N-Formiminoglutamic acid

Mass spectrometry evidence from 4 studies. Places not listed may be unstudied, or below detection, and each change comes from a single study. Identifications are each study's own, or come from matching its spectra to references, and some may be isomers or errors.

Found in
larva (Danio rerio)  1 study
fibroblasts (Homo sapiens)  1 study
skeletal muscle (Mus musculus)  1 study
soft tissue sarcoma (Mus musculus)  1 study
bone marrow-derived macrophages (Mus musculus)  1 study